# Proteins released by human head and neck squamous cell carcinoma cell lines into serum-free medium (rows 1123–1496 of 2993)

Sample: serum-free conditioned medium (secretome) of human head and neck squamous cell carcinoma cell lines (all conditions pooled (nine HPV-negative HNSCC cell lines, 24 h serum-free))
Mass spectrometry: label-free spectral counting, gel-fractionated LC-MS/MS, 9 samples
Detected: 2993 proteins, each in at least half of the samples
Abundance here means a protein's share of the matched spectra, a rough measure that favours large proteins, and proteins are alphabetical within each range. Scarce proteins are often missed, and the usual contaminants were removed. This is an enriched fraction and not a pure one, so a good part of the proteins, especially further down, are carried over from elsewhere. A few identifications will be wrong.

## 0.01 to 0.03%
Angio-associated migratory cell protein (AAMP): annotated in: cell membrane and cytoplasm; ATP-binding cassette sub-family E member 1 (ABCE1): annotated in: cytoplasm and mitochondrion; Alpha-centractin (ACTR1A): annotated in: cytoplasm and cytoskeleton; Adenosine deaminase (ADA): annotated in: cell membrane and cell junction; Disintegrin and metalloproteinase domain-containing protein 15 (ADAM15): annotated in: endomembrane system and cell junction; ADP-ribosylhydrolase ARH3 (ADPRS): annotated in: nucleus and cytoplasm; Actin filament-associated protein 1-like 2 (AFAP1L2): annotated in: cytoplasm; Protein argonaute-2 (AGO2): annotated in: cytoplasm and p-body; Protein AHNAK2 (AHNAK2): annotated in: nucleus; Aldo-keto reductase family 1 member C1 (AKR1C1/AKR1C4): annotated in: cytoplasm and cytosol; Aldo-keto reductase family 1 member C3 (AKR1C3): annotated in: cytoplasm; AMP deaminase 2 (AMPD2); Rabankyrin-5 (ANKFY1): annotated in: cytoplasm and endosome membrane; Annexin A5 (ANXA5); Annexin A8 (ANXA8); AP-2 complex subunit alpha-2 (AP2A2): annotated in: cell membrane and membrane; Methylthioribulose-1-phosphate dehydratase (APIP): annotated in: cytoplasm; Amphiregulin (AREG): annotated in: membrane; Damage-control phosphatase ARMT1 (ARMT1); Actin-related protein 2/3 complex subunit 1A (ARPC1A): annotated in: cytoplasm and cytoskeleton.
Aspartyl/asparaginyl beta-hydroxylase (ASPH): annotated in: endoplasmic reticulum and sarcoplasmic reticulum membrane; V-type proton ATPase subunit S1 (ATP6AP1): annotated in: endoplasmic reticulum and cytoplasmic vesicle; V-type proton ATPase subunit C 1 (ATP6V1C1): annotated in: cytoplasmic vesicle and secretory vesicle; V-type proton ATPase subunit G 1 (ATP6V1G1/ATP6V1G2): annotated in: apical cell membrane; Ataxin-10 (ATXN10): annotated in: cytoplasm and perinuclear region; Beta-1,4-galactosyltransferase 5 (B4GALT5/B4GALT6): annotated in: Golgi; BAG family molecular chaperone regulator 2 (BAG2); Large proline-rich protein BAG6 (BAG6): annotated in: cytoplasm and cytosol; BAR/IMD domain-containing adapter protein 2 (BAIAP2): annotated in: cytoplasm and membrane; Bargin (BARGIN/SH3BP1): annotated in: cell membrane and cytoplasm; BRCA2 and CDKN1A-interacting protein (BCCIP): annotated in: nucleus and cytoplasm; Protein bicaudal D homolog 2 (BICD2): annotated in: Golgi and cytoplasm; BRO1 domain-containing protein BROX (BROX): annotated in: nucleus; Biotinidase (BTD): annotated in: secreted and extracellular space; Transcription factor BTF3 homolog 4 (BTF3L4); Calnexin (CANX): annotated in: endoplasmic reticulum and mitochondrion; F-actin-capping protein subunit alpha-2 (CAPZA2); Calcium-regulated heat-stable protein 1 (CARHSP1): annotated in: cytoplasm and p-body; Catalase (CAT): annotated in: peroxisome; Carbonyl reductase [NADPH] 3 (CBR3): annotated in: cytoplasm.
Coiled-coil domain-containing protein 124 (CCDC124): annotated in: cytoplasm and cytoskeleton; CCN family member 3 (CCN3): annotated in: secreted and cytoplasm; Cytidine deaminase (CDA); Cell division cycle 5-like protein (CDC5L): annotated in: nucleus and cytoplasm; Complement factor I (CFI): annotated in: secreted and extracellular space; Cofilin-2 (CFL2): annotated in: nucleus and cytoplasm; Protein cholesin (CHLSN): annotated in: secreted; Charged multivesicular body protein 4b (CHMP4B/CHMP4BP1): annotated in: cytoplasm and cytosol; Probable cytosolic iron-sulfur protein assembly protein CIAO1 (CIAO1): annotated in: cytoplasm; Clathrin interactor 1 (CLINT1): annotated in: cytoplasm and perinuclear region; Bis(monoacylglycero)phosphate synthase CLN5 (CLN5): annotated in: lysosome and membrane; Clathrin light chain A (CLTA): annotated in: cytoplasmic vesicle membrane and membrane; CCR4-NOT transcription complex subunit 1 (CNOT1): annotated in: cytoplasm and p-body; Collagen alpha-1(XVI) chain (COL16A1): annotated in: secreted and extracellular space; COP9 signalosome complex subunit 3 (COPS3): annotated in: cytoplasm and nucleus; COP9 signalosome complex subunit 6 (COPS6): annotated in: nucleus and cytoplasm; COP9 signalosome complex subunit 8 (COPS8): annotated in: cytoplasm and nucleus; Cleavage and polyadenylation specificity factor subunit 1 (CPSF1): annotated in: nucleus and nucleoplasm; Cleavage and polyadenylation specificity factor subunit 6 (CPSF6): annotated in: nucleus and nucleoplasm; Cellular retinoic acid-binding protein 2 (CRABP2): annotated in: cytoplasm and endoplasmic reticulum.
Beta/gamma crystallin domain-containing protein 1 (CRYBG1); Quinone oxidoreductase (CRYZ): annotated in: cytoplasm; Cleavage stimulation factor subunit 1 (CSTF1): annotated in: nucleus; CTP synthase 1 (CTPS1): annotated in: cytoplasm and cytosol; Cullin-2 (CUL2): annotated in: nucleus; Protein CutA (CUTA); Growth-regulated alpha protein (CXCL1): annotated in: secreted; C-X-C motif chemokine 16 (CXCL16): annotated in: cell membrane and secreted; CXXC motif containing zinc binding protein (CZIB); Drebrin (DBN1): annotated in: cytoplasm and cell projection; Discoidin, CUB and LCCL domain-containing protein 2 (DCBLD2): annotated in: membrane; Deoxycytidylate deaminase (DCTD); N(G),N(G)-dimethylarginine dimethylaminohydrolase 1 (DDAH1); ATP-dependent RNA helicase DDX3X (DDX3X/DDX3Y/DDX4): annotated in: cell membrane and nucleus; Protein DEK (DEK): annotated in: nucleus; ATP-dependent DNA/RNA helicase DHX36 (DHX36): annotated in: nucleus and cytoplasm; H/ACA ribonucleoprotein complex subunit DKC1 (DKC1): annotated in: nucleus and nucleolus; DnaJ homolog subfamily A member 1 (DNAJA1/DNAJC5): annotated in: membrane and cytoplasm; Dihydropyrimidinase-related protein 2 (DPYSL2): annotated in: cytoplasm and cytosol; Dystonin (DST): annotated in: cytoplasm and cytoskeleton.
D-aminoacyl-tRNA deacylase 1 (DTD1): annotated in: nucleus and cytoplasm; Cytoplasmic dynein 1 intermediate chain 2 (DYNC1I2/DYNC1I1): annotated in: cytoplasm and cytoskeleton; Cytoplasmic dynein 1 light intermediate chain 2 (DYNC1LI2): annotated in: cytoplasm and cytoskeleton; Enoyl-CoA delta isomerase 1, mitochondrial (ECI1): annotated in: mitochondrion; Ephrin-A1 (EFNA1): annotated in: cell membrane and secreted; Eukaryotic translation initiation factor 1 (EIF1/EIF1B): annotated in: cytoplasm; Translation initiation factor eIF2B subunit alpha (EIF2B1): annotated in: cytoplasm and cytosol; Eukaryotic translation initiation factor 3 subunit E (EIF3E): annotated in: cytoplasm and nucleus; Eukaryotic translation initiation factor 3 subunit F (EIF3F): annotated in: cytoplasm; Eukaryotic translation initiation factor 3 subunit H (EIF3H): annotated in: cytoplasm; Eukaryotic translation initiation factor 3 subunit K (EIF3K): annotated in: nucleus and cytoplasm; Eukaryotic initiation factor 4A-III (EIF4A3): annotated in: nucleus and cytoplasm; Eukaryotic translation initiation factor 4E (EIF4E): annotated in: cytoplasm and p-body; Eukaryotic translation initiation factor 4 gamma 2 (EIF4G2); Elongator complex protein 1 (ELP1): annotated in: cytoplasm and nucleus; Enolase-phosphatase E1 (ENOPH1): annotated in: cytoplasm and nucleus; Epithelial cell adhesion molecule (EPCAM): annotated in: lateral cell membrane and cell junction; Epidermal growth factor receptor substrate 15-like 1 (EPS15L1): annotated in: cell membrane and nucleus; ELKS/Rab6-interacting/CAST family member 1 (ERC1): annotated in: cytoplasm and cytoskeleton; Electron transfer flavoprotein subunit beta (ETFB): annotated in: mitochondrion.
Junctional adhesion molecule A (F11R): annotated in: cell junction and tight junction; Flap endonuclease 1 (FEN1): annotated in: nucleus and nucleolus; Peptidyl-prolyl cis-trans isomerase FKBP9 (FKBP9/FKBP9P1): annotated in: endoplasmic reticulum; N-acetylgalactosamine-6-sulfatase (GALNS): annotated in: lysosome; Polypeptide N-acetylgalactosaminyltransferase 3 (GALNT3): annotated in: Golgi; Polypeptide N-acetylgalactosaminyltransferase 6 (GALNT6): annotated in: Golgi; Glutamine amidotransferase-like class 1 domain-containing protein 3, mitochondrial (GATD3): annotated in: mitochondrion; Stalled ribosome sensor GCN1 (GCN1): annotated in: cytoplasm; Guanine deaminase (GDA); Gem-associated protein 5 (GEMIN5): annotated in: nucleus and nucleoplasm; Alpha-galactosidase A (GLA): annotated in: lysosome; Glutamine synthetase (GLUL): annotated in: cytoplasm and cytosol; GMP reductase 2 (GMPR2/GMPR); Guanine nucleotide-binding protein G(I)/G(S)/G(T) subunit beta-1 (GNB1/GNB3); N-acetylglucosamine-1-phosphotransferase subunit gamma (GNPTG): annotated in: secreted and Golgi; Gephyrin (GPHN): annotated in: postsynaptic cell membrane and cell membrane; General transcription factor IIF subunit 1 (GTF2F1): annotated in: nucleus; General transcription factor II-I (GTF2I/GTF2IRD2/GTF2IRD2B): annotated in: cytoplasm and nucleus; Beta-glucuronidase (GUSB): annotated in: lysosome; Glycogenin-1 (GYG1): annotated in: cytoplasm and nucleus.
Histone H2A type 1-J (H2AC14/H2AC12/H2AC18/…): annotated in: nucleus and chromosome; Histone H3.2 (H3C15/H3-4/H3-3A/…): annotated in: nucleus and chromosome; Hydroxyacyl-coenzyme A dehydrogenase, mitochondrial (HADH): annotated in: mitochondrion; Heme-binding protein 2 (HEBP2): annotated in: cytoplasm and mitochondrion; Hexokinase-2 (HK2): annotated in: mitochondrion and cytoplasm; Heterogeneous nuclear ribonucleoprotein H3 (HNRNPH3): annotated in: nucleus; 17S U2 SnRNP complex component HTATSF1 (HTATSF1): annotated in: nucleus and chromosome; Gamma-interferon-inducible protein 16 (IFI16/PYHIN1): annotated in: nucleus and cytoplasm; Antiviral innate immune response effector IFIT1 (IFIT1/IFIT1B): annotated in: cytoplasm; Interleukin-18 (IL18): annotated in: cytoplasm and cytosol; Inositol monophosphatase 1 (IMPA1): annotated in: cytoplasm; Importin-4 (IPO4): annotated in: cytoplasm and nucleus; Interferon regulatory factor 6 (IRF6): annotated in: nucleus and cytoplasm; Integrin alpha-3 (ITGA3): annotated in: cell membrane and cell projection; Kynurenine--oxoglutarate transaminase 3 (KYAT3); Endoribonuclease LACTB2 (LACTB2): annotated in: mitochondrion; Lysosome-associated membrane glycoprotein 1 (LAMP1): annotated in: lysosome and endosome membrane; Lipopolysaccharide-responsive and beige-like anchor protein (LRBA): annotated in: cell membrane and endoplasmic reticulum; Leucine-rich repeat-containing protein 59 (LRRC59): annotated in: microsome membrane and endoplasmic reticulum; U6 snRNA-associated Sm-like protein LSm2 (LSM2): annotated in: nucleus.
Putative RNA-binding protein Luc7-like 2 (LUC7L2/FMC1): annotated in: nucleus and nucleoplasm; Ly6/PLAUR domain-containing protein 3 (LYPD3): annotated in: cell membrane; Lysophospholipase-like protein 1 (LYPLAL1): annotated in: cytoplasm and cytosol; Endoplasmic reticulum mannosyl-oligosaccharide 1,2-alpha-mannosidase (MAN1B1/ZNF862): annotated in: endoplasmic reticulum; Membrane-bound transcription factor site-1 protease (MBTPS1): annotated in: endoplasmic reticulum and Golgi; MTOR-associated protein MEAK7 (MEAK7): annotated in: membrane and cytoplasm; Multiple epidermal growth factor-like domains protein 8 (MEGF8): annotated in: membrane; Protein MEMO1 (MEMO1); Matrix metalloproteinase-14 (MMP14): annotated in: cell membrane and melanosome; MOB kinase activator 1A (MOB1A); Methylthioribose-1-phosphate isomerase (MRI1): annotated in: nucleus and cytoplasm; Ribosome-recycling factor, mitochondrial (MRRF): annotated in: mitochondrion; Exosome RNA helicase MTR4 (MTREX): annotated in: nucleus and nucleoplasm; MYG1 exonuclease (MYG1): annotated in: nucleus and nucleoplasm; Myosin-10 (MYH10): annotated in: cell projection and lamellipodium; N-alpha-acetyltransferase 10 (NAA10/NAA11): annotated in: cytoplasm and nucleus; N-alpha-acetyltransferase 25, NatB auxiliary subunit (NAA25): annotated in: cytoplasm; Glutamine-dependent NAD(+) synthetase (NADSYN1); NEDD8-activating enzyme E1 regulatory subunit (NAE1): annotated in: cell membrane; Nck-associated protein 1 (NCKAP1): annotated in: cell membrane and cell projection.
Bifunctional heparan sulfate N-deacetylase/N-sulfotransferase 1 (NDST1/NDST4/NDST3): annotated in: Golgi; Sialidase-1 (NEU1): annotated in: lysosome and cell membrane; Protein Niban 1 (NIBAN1): annotated in: cytoplasm and membrane; Deaminated glutathione amidase (NIT1): annotated in: mitochondrion and cytoplasm; Notchless protein homolog 1 (NLE1): annotated in: nucleus and nucleolus; N-myc-interactor (NMI): annotated in: cytoplasm and nucleus; Nucleolar and coiled-body phosphoprotein 1 (NOLC1): annotated in: nucleus and nucleolus; Nuclear protein localization protein 4 homolog (NPLOC4): annotated in: cytoplasm and cytosol; Ribosyldihydronicotinamide dehydrogenase [quinone] (NQO2): annotated in: cytoplasm; Nucleobindin-2 (NUCB2): annotated in: Golgi and membrane; Nucleoporin Nup37 (NUP37): annotated in: chromosome and centromere; Protein O-GlcNAcase (OGA): annotated in: nucleus and cytoplasm; Prolyl 3-hydroxylase OGFOD1 (OGFOD1): annotated in: cytoplasm and nucleus; Prolyl 4-hydroxylase subunit alpha-1 (P4HA1): annotated in: endoplasmic reticulum; Polyadenylate-binding protein 2 (PABPN1/PABPN1L): annotated in: nucleus and cytoplasm; Platelet-activating factor acetylhydrolase IB subunit alpha2 (PAFAH1B2): annotated in: cytoplasm; Platelet-activating factor acetylhydrolase IB subunit alpha1 (PAFAH1B3): annotated in: cytoplasm; PRKC apoptosis WT1 regulator protein (PAWR): annotated in: cytoplasm and nucleus; Pterin-4-alpha-carbinolamine dehydratase (PCBD1): annotated in: cytoplasm and nucleus; Protocadherin-7 (PCDH7): annotated in: cell membrane.
Protocadherin gamma-C3 (PCDHGC3): annotated in: cell membrane; PEST proteolytic signal-containing nuclear protein (PCNP): annotated in: nucleus; Prefoldin subunit 1 (PFDN1); Prefoldin subunit 6 (PFDN6); PHD finger-like domain-containing protein 5A (PHF5A): annotated in: nucleus; 14 kDa phosphohistidine phosphatase (PHPT1): annotated in: cytoplasm; Peptidyl-prolyl cis-trans isomerase NIMA-interacting 4 (PIN4): annotated in: nucleus and nucleolus; PITH domain-containing protein 1 (PITHD1): annotated in: cytoplasm; Tissue-type plasminogen activator (PLAT): annotated in: secreted and extracellular space; Protein PML (PML): annotated in: nucleus and nucleoplasm; Phosphomannomutase 2 (PMM2/PMM1): annotated in: cytoplasm; GDP-fucose protein O-fucosyltransferase 1 (POFUT1): annotated in: endoplasmic reticulum; DNA-directed RNA polymerase II subunit RPB2 (POLR2B): annotated in: nucleus; DNA-directed RNA polymerases I, II, and III subunit RPABC3 (POLR2H): annotated in: nucleus and nucleolus; Inorganic pyrophosphatase 2, mitochondrial (PPA2): annotated in: mitochondrion; Amidophosphoribosyltransferase (PPAT); Peptidyl-prolyl cis-trans isomerase-like 3 (PPIL3); Serine/threonine-protein phosphatase 4 catalytic subunit (PPP4C): annotated in: cytoplasm and nucleus; Serine/threonine-protein phosphatase 6 catalytic subunit (PPP6C): annotated in: mitochondrion and cytoplasm; Serine/threonine-protein phosphatase 6 regulatory subunit 3 (PPP6R3): annotated in: cytoplasm and nucleus.
Ribose-phosphate pyrophosphokinase 1 (PRPS1); Protein PRRC2C (PRRC2C): annotated in: cytoplasm and stress granule; 26S proteasome regulatory subunit 6B (PSMC4): annotated in: cytoplasm and nucleus; 26S proteasome regulatory subunit 10B (PSMC6): annotated in: cytoplasm and nucleus; 26S proteasome non-ATPase regulatory subunit 10 (PSMD10): annotated in: cytoplasm and nucleus; 26S proteasome non-ATPase regulatory subunit 4 (PSMD4/PIPSL); 26S proteasome non-ATPase regulatory subunit 7 (PSMD7); 26S proteasome non-ATPase regulatory subunit 8 (PSMD8); Proteasome activator complex subunit 4 (PSME4): annotated in: cytoplasm and cytosol; Receptor-type tyrosine-protein phosphatase eta (PTPRJ): annotated in: cell membrane and cell projection; Pentraxin-related protein PTX3 (PTX3): annotated in: secreted; Apoptosis-associated speck-like protein containing a CARD (PYCARD): annotated in: cytoplasm and inflammasome; Queuosine 5'-phosphate N-glycosylase/hydrolase (QNG1); Ras-related protein Rab-1A (RAB1A/RAB1C): annotated in: Golgi and endoplasmic reticulum; Ras-related protein Rab-6A (RAB6A/RAB6B/RAB39A/…): annotated in: Golgi and cytoplasmic vesicle; Rab GTPase-activating protein 1 (RABGAP1/RABGAP1L): annotated in: cytoplasm and cytosol; Ras-related protein Ral-A (RALA): annotated in: cell membrane and cleavage furrow; RNA-binding protein Raly (RALY): annotated in: nucleus; E3 SUMO-protein ligase RanBP2 (RANBP2/RGPD5/RGPD8/…): annotated in: nucleus and nuclear pore complex; RNA-binding protein 25 (RBM25): annotated in: nucleus and cytoplasm.
RNA-binding protein 3 (RBM3): annotated in: nucleus and cytoplasm; Oligoribonuclease, mitochondrial (REXO2): annotated in: mitochondrion and cytoplasm; Regulator of G-protein signaling 10 (RGS10): annotated in: cytoplasm and cytosol; Ribonuclease 7 (RNASE7): annotated in: secreted; Rho-associated protein kinase 1 (ROCK1): annotated in: cytoplasm and cytoskeleton; Large ribosomal subunit protein eL13 (RPL13): annotated in: cytoplasm; Large ribosomal subunit protein uL22 (RPL17): annotated in: cytoplasm; Large ribosomal subunit protein uL14 (RPL23): annotated in: cytoplasm; Large ribosomal subunit protein uL24 (RPL26): annotated in: cytoplasm; Large ribosomal subunit protein eL38 (RPL38): annotated in: cytoplasm; Large ribosomal subunit protein uL2 (RPL8): annotated in: cytoplasm; Large ribosomal subunit protein P1 (RPLP1); Small ribosomal subunit protein uS15 (RPS13): annotated in: cytoplasm and nucleus; Small ribosomal subunit protein uS8 (RPS15A): annotated in: cytoplasm and nucleus; Small ribosomal subunit protein eS25 (RPS25): annotated in: cytoplasm; Small ribosomal subunit protein eS27 (RPS27/RPS27L): annotated in: cytoplasm and nucleus; Small ribosomal subunit protein eS4, X isoform (RPS4X/RPS4Y2): annotated in: cytoplasm and nucleus; RNA-splicing ligase RtcB homolog (RTCB): annotated in: nucleus and cytoplasm; Protein S100-A13 (S100A13): annotated in: cytoplasm and secreted; Protein S100-A6 (S100A6): annotated in: nucleus and cytoplasm.
Serum amyloid A-1 protein (SAA1/SAA2): annotated in: secreted; U4/U6.U5 tri-snRNP-associated protein 1 (SART1): annotated in: nucleus; Sterol carrier protein 2 (SCP2): annotated in: peroxisome and cytoplasm; Secreted and transmembrane protein 1 (SECTM1): annotated in: cell membrane and secreted; Semaphorin-3C (SEMA3C): annotated in: secreted; Serpin B7 (SERPINB7): annotated in: cytoplasm; Glia-derived nexin (SERPINE2): annotated in: secreted and extracellular space; Splicing factor 3A subunit 2 (SF3A2): annotated in: nucleus; Adapter SH3BGRL (SH3BGRL): annotated in: cytoplasm and cytosol; SH3 domain-containing kinase-binding protein 1 (SH3KBP1): annotated in: cytoplasm and cytoskeleton; Shootin-1 (SHTN1): annotated in: perikaryon and cell projection; Nucleotide exchange factor SIL1 (SIL1): annotated in: endoplasmic reticulum; Tyrosine-protein phosphatase non-receptor type substrate 1 (SIRPA/SIRPB1/SIRPG): annotated in: membrane; Small acidic protein (SMAP); NHP2-like protein 1 (SNU13): annotated in: nucleus and nucleolus; Sorting nexin-1 (SNX1): annotated in: endosome membrane and Golgi; Sorting nexin-6 (SNX6): annotated in: early endosome and early endosome membrane; Sortilin-related receptor (SORL1): annotated in: Golgi and endosome membrane; Kunitz-type protease inhibitor 2 (SPINT2): annotated in: cell membrane and cytoplasm; Osteopontin (SPP1): annotated in: secreted.
Steroid receptor RNA activator 1 (SRA1): annotated in: nucleus and cytoplasm; Sorcin (SRI): annotated in: cytoplasm and sarcoplasmic reticulum membrane; Signal recognition particle 14 kDa protein (SRP14): annotated in: cytoplasm; Signal recognition particle 19 kDa protein (SRP19): annotated in: cytoplasm and nucleus; Serine/arginine-rich splicing factor 3 (SRSF3): annotated in: nucleus and cytoplasm; Signal transducing adapter molecule 1 (STAM): annotated in: cytoplasm and early endosome membrane; Syntaxin-7 (STX7): annotated in: early endosome membrane; Small ubiquitin-related modifier 1 (SUMO1): annotated in: nucleus and cytoplasm; Transcription elongation factor SPT5 (SUPT5H): annotated in: nucleus; Trans-Golgi network integral membrane protein 2 (TGOLN2): annotated in: cell membrane and Golgi; Triokinase/FMN cyclase (TKFC); Tumor necrosis factor receptor superfamily member 12A (TNFRSF12A): annotated in: membrane; Transportin-3 (TNPO3): annotated in: nucleus and cytoplasm; Torsin-1B (TOR1B): annotated in: endoplasmic reticulum and nucleus; Quinone oxidoreductase PIG3 (TP53I3); Heat shock protein 75 kDa, mitochondrial (TRAP1): annotated in: mitochondrion; Tripartite motif-containing protein 16 (TRIM16/TRIM16L): annotated in: cytoplasm; Tripartite motif-containing protein 29 (TRIM29): annotated in: cytoplasm and lysosome; Telomerase RNA component interacting RNase (TRIR); Tubulin beta-8 chain (TUBB8): annotated in: cytoplasm and cytoskeleton.
Elongation factor Tu, mitochondrial (TUFM): annotated in: mitochondrion; Alpha-taxilin (TXLNA/TXLNB); Thioredoxin domain-containing protein 12 (TXNDC12): annotated in: endoplasmic reticulum; UDP-N-acetylhexosamine pyrophosphorylase (UAP1): annotated in: cytoplasm and cytosol; Ubiquitin-conjugating enzyme E2 H (UBE2H); NEDD8-conjugating enzyme Ubc12 (UBE2M); Ubiquitin-conjugating enzyme E2 variant 2 (UBE2V2); Ubiquitin domain-containing protein UBFD1 (UBFD1); Ubiquilin-1 (UBQLN1): annotated in: cytoplasm and nucleus; Ubiquitin-fold modifier-conjugating enzyme 1 (UFC1); UDP-glucose 6-dehydrogenase (UGDH); Uroporphyrinogen decarboxylase (UROD): annotated in: cytoplasm and cytosol; Synaptic vesicle membrane protein VAT-1 homolog (VAT1): annotated in: cytoplasm and mitochondrion; Prefoldin subunit 3 (VBP1): annotated in: cytoplasm and nucleus; Vacuolar protein sorting-associated protein 28 homolog (VPS28): annotated in: cell membrane and late endosome membrane; WD repeat and HMG-box DNA-binding protein 1 (WDHD1): annotated in: nucleus and nucleoplasm; WD repeat-containing protein 5 (WDR5): annotated in: nucleus; Methylosome protein WDR77 (WDR77): annotated in: nucleus and cytoplasm; 5'-3' exoribonuclease 2 (XRN2): annotated in: nucleus and nucleolus; Zinc finger protein 185 (ZNF185): annotated in: cytoplasm and cytoskeleton.
BUB3-interacting and GLEBS motif-containing protein ZNF207 (ZNF207): annotated in: nucleus and chromosome.

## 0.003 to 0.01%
Apoptotic chromatin condensation inducer in the nucleus (ACIN1): annotated in: nucleus and nucleoplasm; Amphoterin-induced protein 2 (AMIGO2): annotated in: cell membrane and nucleus; AP-1 complex subunit gamma-1 (AP1G1): annotated in: Golgi and cytoplasmic vesicle; Adenine phosphoribosyltransferase (APRT): annotated in: cytoplasm; V-type proton ATPase subunit B, brain isoform (ATP6V1B2/ATP6V1B1): annotated in: apical cell membrane and melanosome; Apoptosis regulator BAX (BAX): annotated in: mitochondrion and cytoplasm; Branched-chain-amino-acid aminotransferase, cytosolic (BCAT1): annotated in: cytoplasm; Chromobox protein homolog 5 (CBX5): annotated in: nucleus and chromosome; CD81 antigen (CD81): annotated in: cell membrane and basolateral cell membrane; Chitinase domain-containing protein 1 (CHID1): annotated in: secreted and lysosome; Casein kinase II subunit alpha (CSNK2A1/CSNK2A3): annotated in: nucleus; Cleavage stimulation factor subunit 2 (CSTF2): annotated in: nucleus; Cathepsin S (CTSS): annotated in: lysosome and secreted; Cullin-5 (CUL5): annotated in: nucleus; Delta-like protein 1 (DLL1): annotated in: apical cell membrane and cell junction; Dynamin-2 (DNM2): annotated in: cytoplasm and cytoskeleton; Dual specificity protein phosphatase 3 (DUSP3): annotated in: nucleus and cytoplasm; Dynein light chain roadblock-type 1 (DYNLRB1/DYNLRB2): annotated in: cytoplasm and cytoskeleton.
Gamma-enolase (ENO2): annotated in: cytoplasm and cell membrane; Ephrin type-A receptor 2 (EPHA2): annotated in: cell membrane and cell projection; Follistatin-related protein 3 (FSTL3): annotated in: secreted and nucleus; Polypeptide N-acetylgalactosaminyltransferase 10 (GALNT10/GALNTL6): annotated in: Golgi; Polypeptide N-acetylgalactosaminyltransferase 18 (GALNT18): annotated in: Golgi; Lysosomal acid glucosylceramidase (GBA1): annotated in: lysosome; DNA replication complex GINS protein PSF3 (GINS3): annotated in: nucleus and chromosome; Histone H2A.V (H2AZ2/H2AZ1): annotated in: nucleus and chromosome; 3-hydroxyisobutyryl-CoA hydrolase, mitochondrial (HIBCH): annotated in: mitochondrion; Heat shock 70 kDa protein 13 (HSPA13): annotated in: microsome and endoplasmic reticulum; IST1 homolog (IST1): annotated in: cytoplasmic vesicle and cytoplasm; Integrin alpha-2 (ITGA2): annotated in: membrane; KIF-binding protein (KIFBP): annotated in: cytoplasm and cytoskeleton; Kinesin light chain 1 (KLC1): annotated in: cell projection and growth cone; Lysosome-associated membrane glycoprotein 2 (LAMP2): annotated in: lysosome and endosome membrane; LanC-like protein 2 (LANCL2): annotated in: nucleus and cytoplasm; Leucyl-cystinyl aminopeptidase (LNPEP): annotated in: cell membrane and secreted; Dual specificity mitogen-activated protein kinase kinase 1 (MAP2K1): annotated in: cytoplasm and cytoskeleton.
Metallothionein-2 (MT2A/MT1X/MT1G/…); Protein LYRIC (MTDH): annotated in: endoplasmic reticulum and nucleus; Interferon-induced GTP-binding protein Mx1 (MX1): annotated in: cytoplasm and endoplasmic reticulum; 28S rRNA (cytosine(4447)-C(5))-methyltransferase (NOP2): annotated in: nucleus and nucleolus; Oncostatin-M-specific receptor subunit beta (OSMR): annotated in: membrane; Protein PBDC1 (PBDC1); Astrocytic phosphoprotein PEA-15 (PEA15): annotated in: cytoplasm; Pirin (PIR): annotated in: nucleus and cytoplasm; Lysosomal phospholipase A and acyltransferase (PLA2G15): annotated in: lysosome and secreted; Pyridoxal phosphate homeostasis protein (PLPBP); Plastin-1 (PLS1): annotated in: cytoplasm and cell projection; Peptidyl-prolyl cis-trans isomerase E (PPIE): annotated in: nucleus; Protein phosphatase methylesterase 1 (PPME1); Serine/threonine-protein phosphatase PP1-beta catalytic subunit (PPP1CB): annotated in: cytoplasm and nucleus; Pseudouridylate synthase 7 homolog (PUS7): annotated in: nucleus; Rab9 effector protein with kelch motifs (RABEPK): annotated in: cytoplasm and endosome membrane; Geranylgeranyl transferase type-2 subunit alpha (RABGGTA); Ras-related protein Rap-1b (RAP1B/RAP1BL/RAP1A): annotated in: cell membrane and cytoplasm.
RNA-binding protein 14 (RBM14): annotated in: nucleus and nucleolus; Retinol-binding protein 1 (RBP1): annotated in: cytoplasm and lipid droplet; E3 ubiquitin-protein ligase RBX1 (RBX1): annotated in: cytoplasm and nucleus; Reticulocalbin-2 (RCN2): annotated in: endoplasmic reticulum; U3 small nucleolar RNA-interacting protein 2 (RRP9): annotated in: nucleus and nucleolus; Superkiller complex protein 3 (SKIC3): annotated in: cytoplasm and nucleus; Small nuclear ribonucleoprotein E (SNRPE): annotated in: cytoplasm and cytosol; Sorting nexin-12 (SNX12): annotated in: membrane; Signal recognition particle subunit SRP72 (SRP72): annotated in: cytoplasm and endoplasmic reticulum; RNA polymerase II subunit A C-terminal domain phosphatase SSU72 (SSU72): annotated in: nucleus and cytoplasm; TATA-binding protein-associated factor 2N (TAF15): annotated in: nucleus and cytoplasm; E3 ubiquitin/ISG15 ligase TRIM25 (TRIM25): annotated in: cytoplasm and stress granule; Tumor susceptibility gene 101 protein (TSG101): annotated in: cytoplasm and early endosome membrane; Tubulin beta-6 chain (TUBB6): annotated in: cytoplasm and cytoskeleton; Ubiquitin-like domain-containing CTD phosphatase 1 (UBLCP1): annotated in: nucleus; Ubiquitin carboxyl-terminal hydrolase isozyme L5 (UCHL5): annotated in: cytoplasm and nucleus; Ubiquitin carboxyl-terminal hydrolase 39 (USP39): annotated in: nucleus; WAP four-disulfide core domain protein 2 (WFDC2): annotated in: secreted.
Protein ZNRD2 (ZNRD2): annotated in: cytoplasm.